Title: Prefoldin subunit 1 (Pfdn1) in Mus musculus (entries 1 to 168 of 337)

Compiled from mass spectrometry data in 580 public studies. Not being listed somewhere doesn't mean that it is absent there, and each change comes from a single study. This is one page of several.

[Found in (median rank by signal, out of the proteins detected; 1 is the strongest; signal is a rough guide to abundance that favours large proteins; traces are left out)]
MII oocytes; #530 of 5200 (3 studies, 510 to 2000)
oocytes and preimplantation embryos; #380 of 2600 (1 study)
neuroblastoma tumor; #710 of 8200 (2 studies, 520 to 900)
oocytes; #380 of 2000 (7 studies, 160 to 2300)
liver sinusoidal endothelial cells; #710 of 6500 (1 study)
morula; #450 of 2400 (4 studies, 320 to 720)
embryonic cerebral cortex; #710 of 6200 (2 studies, 570 to 850)
1-cell embryo; #420 of 2000 (2 studies, 360 to 480)
embryo; #720 of 5400 (2 studies, 350 to 1100)
full-grown oocytes; #570 of 3200 (2 studies, 380 to 760)
pancreatic cancer cells; #860 of 7100 (1 study)
2-cell embryo; #440 of 1800 (2 studies, 340 to 550)
hematopoietic progenitor cells; #840 of 6600 (1 study)
8-cell embryo; #460 of 1900 (4 studies, 320 to 690)
pancreatic cancer organoids; #750 of 5100 (1 study)
metaphase II oocytes; #430 of 1600 (1 study)
blastocyst; #690 of 4200 (5 studies, 560 to 1600)
4-cell embryo; #440 of 1700 (4 studies, 340 to 690)
bone marrow neutrophils; #670 of 3700 (2 studies, 550 to 800)
small cell lung cancer cells; #840 of 5700 (1 study)
Hepa 1-6 cells; #890 of 6100 (2 studies, 730 to 1000)
germinal vesicle oocytes; #730 of 3800 (2 studies, 360 to 1100)
spermatocytes; #1000 of 7000 (1 study)
activated splenocytes; #870 of 5000 (1 study)
pancreatic islets; #980 of 5900 (3 studies, 890 to 2000)
hepatoma cells; #1200 of 8600 (1 study)
activated T cells; #630 of 2300 (1 study)
pancreatic epithelial cells; #970 of 5400 (1 study)
Th2 cells; #1100 of 7200 (2 studies, 620 to 1600)
pluripotent stem cells; #1100 of 7000 (1 study)
peritoneal macrophages; #1100 of 6800 (1 study)
neocortex; #980 of 5100 (1 study)
cortical projection neurons; #520 of 1400 (1 study)
embryonic stem cells; #990 of 5000 (25 studies, middle half 770 to 1400)
CD8+ T cells; #1200 of 6700 (12 studies, middle half 750 to 2000)
AML12 cells; #940 of 4100 (3 studies, 780 to 1500)
hypothalamus; #1000 of 5000 (8 studies, middle half 870 to 1200)
late 2-cell embryo; #1100 of 5200 (2 studies, 480 to 1700)
GT1-7 cells; #910 of 3700 (1 study)
cardiac outflow tract; #1200 of 6200 (1 study)
olfactory bulb; #1100 of 5200 (2 studies)
gonadal adipose tissue; #1200 of 6400 (1 study)
head; #1200 of 5800 (1 study)
Neuro-2a cells; #1100 of 5200 (4 studies, 670 to 4600)
cortical cultures (Mus musculus with Human alphaherpesvirus 1); #1000 of 4100 (1 study)
cortical neurons; #1200 of 5500 (7 studies, 540 to 2600)
cortical cultures; #1000 of 4200 (1 study)
reticulocytes; #720 of 2000 (1 study)
large intestine; #1400 of 7300 (1 study)
renal proximal tubule cells; #740 of 2000 (1 study)
Hoxb8 progenitor cells; #1100 of 4800 (1 study)
femur; #1300 of 6200 (1 study)
RAW264.7 cells (Mus musculus with Streptococcus suis); #880 of 2800 (1 study)
iKras PDAC cells; #1200 of 5100 (1 study)
lens fiber cells; #820 of 2300 (1 study)
frontal cortex; #1300 of 5400 (2 studies, 1100 to 1400)
NSC-34 cells; #1400 of 6300 (1 study)
cerebellum; #1300 of 5700 (8 studies, middle half 1200 to 1500)
ML-1 cells; #1500 of 7000 (1 study)
pancreatic beta cells; #910 of 2700 (2 studies, 200 to 1600)
intestine; #1400 of 6000 (4 studies, 700 to 1600)
blood progenitor cells; #1600 of 8300 (1 study)
inhibitory forebrain neurons; #1100 of 3800 (1 study)
fetal liver HSPCs; #1100 of 3800 (1 study)
Ba/F3 cells; #1300 of 4900 (3 studies, 1200 to 1500)
Hoxb8-FL cells; #910 of 2600 (1 study)
C2C12 myotubes; #1100 of 3700 (4 studies, 400 to 3800)
NIH-3T3 cells; #1200 of 4600 (8 studies, middle half 890 to 1600)
skeletal muscle; #1100 of 3700 (10 studies, middle half 800 to 1200)
spermatogonia; #1400 of 5900 (2 studies, 1300 to 1500)
late 1-cell embryo; #1300 of 5200 (2 studies, 600 to 2000)
LM3 cells; #1400 of 5800 (1 study)
immortalized bone marrow-derived macrophages; #1200 of 4400 (5 studies, 690 to 2600)
BV-2 cells; #1400 of 6000 (5 studies, 880 to 2400)
neural progenitor cells; #1300 of 4600 (2 studies, 990 to 1600)
leukemia stem cells; #1500 of 6100 (2 studies, 1100 to 1800)
stomach; #1600 of 7700 (3 studies, 1600 to 1700)
Pfa1 cells; #1200 of 4100 (1 study)
dentate gyrus; #1200 of 3800 (2 studies)
glomerulus; #1500 of 6200 (4 studies, 520 to 2800)
splenic red pulp macrophages; #1600 of 6400 (1 study)
T cells; #1500 of 6100 (3 studies, 1000 to 2000)
cytotoxic T cells; #1600 of 6600 (5 studies, 1100 to 1900)
forearm bone; #1600 of 6400 (1 study)
thymus; #1700 of 7800 (3 studies, 1300 to 1800)
pelvis; #1500 of 6100 (1 study)
muscle-tendon junction; #1200 of 3400 (1 study)
lung neutrophils; #1200 of 3800 (1 study)
B16-F10 cells; #1700 of 7400 (1 study)
pancreas; #1800 of 7400 (2 studies, 1500 to 2100)
cultured hippocampal neurons; #1400 of 4400 (1 study)
hippocampal neurons; #1800 of 7300 (2 studies, 1300 to 2300)
aorta; #1300 of 4000 (4 studies, 1300 to 2200)
left ventricle; #1500 of 4800 (5 studies, 530 to 2500)
mammary tumor cells; #1100 of 2800 (2 studies, 1000 to 1200)
striatum; #1600 of 5700 (7 studies, 1100 to 3600)
spleen; #1700 of 6600 (11 studies, middle half 1400 to 2200)
MH22a cells; #1700 of 6300 (1 study)
mast cells; #1800 of 6600 (1 study)
skin fibroblasts; #1600 of 5400 (1 study)
NCU10K cells; #1300 of 3600 (1 study)
cultured microglia; #1800 of 7000 (1 study)
skin; #1600 of 5500 (2 studies, 1400 to 1800)
cerebral cortex; #1700 of 6300 (11 studies, middle half 1300 to 1900)
retina; #1500 of 4500 (6 studies, 690 to 2100)
lens; #1200 of 3100 (2 studies, 890 to 1500)
small intestine; #1700 of 6000 (2 studies, 1200 to 2200)
cortex; #1400 of 4200 (3 studies, 820 to 2100)
colon; #1700 of 6100 (6 studies, 1500 to 2500)
forepaw; #940 of 1800 (1 study)
muscle; #1300 of 3500 (2 studies)
somites; #1900 of 7500 (1 study)
3T3-L1 adipocytes; #1200 of 3000 (1 study)
anterior presomitic mesoderm; #2000 of 7500 (1 study)
microglia; #1700 of 6000 (7 studies, 780 to 2700)
mini-oocytes; #1800 of 6000 (1 study)
jejunum; #1900 of 6700 (2 studies, 1200 to 2500)
embryonic fibroblasts; #1600 of 4800 (22 studies, middle half 1000 to 1900)
bone marrow; #1800 of 6200 (3 studies, 1500 to 1800)
Paneth cells (Mus musculus with Salmonella enterica); #1500 of 4600 (1 study)
soleus muscle; #1500 of 4200 (5 studies, 680 to 2500)
posterior presomitic mesoderm; #2000 of 7400 (1 study)
hippocampal CA pyramidal cell layer; #1400 of 3800 (1 study)
midbrain; #1600 of 5100 (1 study)
cochlea; #820 of 1300 (1 study)
bone marrow inflammatory monocytes; #1900 of 6700 (1 study)
AML cells; #1700 of 5600 (1 study)
calvarial osteoblasts; #1600 of 4800 (1 study)
tibialis anterior muscle; #1200 of 2800 (1 study)
gastruloids; #1600 of 5000 (1 study)
heart; #1500 of 4300 (24 studies, middle half 1300 to 1900)
peritoneal exudate cells; #1600 of 4700 (1 study)
heart left ventricle; #1400 of 3500 (2 studies, 1100 to 1700)
RAW264.7 cells; #1700 of 5300 (3 studies, 1700 to 4100)
CT26 cells; #1100 of 2100 (1 study)
Paneth cells; #1600 of 4600 (1 study)
right ventricle; #1700 of 4900 (3 studies, 1200 to 2600)
γδT17 cells; #1900 of 6100 (1 study)
Purkinje cells; #1200 of 2600 (1 study)
BMA3.1A7 cells; #1800 of 5500 (1 study)
bone marrow-derived macrophages; #1800 of 5600 (10 studies, middle half 1200 to 2100)
hippocampus; #1700 of 4800 (31 studies, middle half 1300 to 2200)
tail tendon; #1200 of 2300 (1 study)
lung fibroblasts; #2000 of 7100 (1 study)
immortalized macrophages; #1400 of 3400 (2 studies, 1100 to 1800)
bEnd.3 cells; #1800 of 5300 (2 studies, 1700 to 1900)
epididymal white adipose tissue; #1800 of 5500 (4 studies, 1300 to 2400)
cardiac endothelial cells; #1200 of 2100 (1 study)
CD4+ T cells; #2000 of 6600 (8 studies, middle half 1100 to 2600)
RIL-175 cells; #1100 of 1900 (1 study)
bone marrow pro/pre-B cells; #1600 of 4200 (1 study)
gonadal white adipocytes; #2200 of 7600 (1 study)
embryo head; #2200 of 7400 (1 study)
neural stem cells; #1600 of 4000 (3 studies, 580 to 1800)
colonic mucus; #990 of 1500 (1 study)
activated B cells; #2300 of 7800 (2 studies, 1800 to 2700)
rectus femoris muscle; #1300 of 2700 (1 study)
intestinal crypts; #1600 of 3800 (2 studies, 1500 to 1700)
mIMCD-3 cells; #1800 of 5100 (2 studies, 1300 to 2300)
Pfa1 embryonic fibroblasts; #1100 of 1900 (1 study)
peritoneal mast cells; #1800 of 4700 (1 study)
alveolar macrophages; #1600 of 4000 (1 study)
brain; #1900 of 5500 (36 studies, middle half 1400 to 2200)
lung adenocarcinoma cells; #1900 of 5500 (1 study)
Y1 cells; #1500 of 3400 (1 study)
macrophages; #1900 of 5500 (2 studies, 1900 to 2000)
ventral tegmental area; #1500 of 3200 (1 study)
cortico-hippocampal neurons; #1600 of 3800 (1 study)